## Macaca mulatta TRAP1, Heat shock protein 75 kDa, mitochondrial [F7EHQ6]

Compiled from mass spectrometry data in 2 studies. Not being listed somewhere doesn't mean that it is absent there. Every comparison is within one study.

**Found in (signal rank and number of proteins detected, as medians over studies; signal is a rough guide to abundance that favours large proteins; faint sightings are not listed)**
* thymus [no. 47 of 6800 (1 study)]
* adrenal gland [no. 57 of 7100 (1 study)]
* pituitary gland [no. 92 of 7200 (1 study)]
* hypothalamus [no. 90 of 6100 (1 study)]
* cecum [no. 94 of 6500 (1 study)]
* spleen [no. 94 of 6400 (1 study)]
* duodenum [no. 91 of 5900 (1 study)]
* ovary [no. 83 of 4400 (1 study)]
* fallopian tube [no. 110 of 6400 (1 study)]
* supramarginal gyrus [no. 120 of 6200 (1 study)]
* thyroid gland [no. 120 of 5000 (1 study)]
* lung [no. 140 of 6200 (1 study)]
* frontal pole [no. 150 of 6000 (1 study)]
* aortic arch [no. 140 of 4800 (1 study)]
* skin of back [no. 150 of 5300 (1 study)]
* kidney [no. 160 of 5900 (1 study)]
* hippocampus [no. 170 of 5800 (1 study)]
* uterus [no. 160 of 4800 (1 study)]
* carotid artery [no. 160 of 4500 (1 study)]
* liver [no. 180 of 4900 (1 study)]
* ileocecum [no. 200 of 5300 (1 study)]
* superior temporal gyrus [no. 220 of 6000 (1 study)]
* facial skin [no. 200 of 3400 (1 study)]
* femoral artery [no. 240 of 3500 (1 study)]
* skeletal muscle [no. 240 of 2000 (1 study)]
* femoral vein [no. 310 of 3300 (1 study)]
* heart [no. 420 of 3300 (1 study)]
* pancreas [no. 970 of 5300 (1 study)]
* stomach [no. 1400 of 6600 (1 study)]
* primary visual cortex [no. 830 of 1200 (1 study)]
* entorhinal cortex [no. 890 of 1300 (1 study)]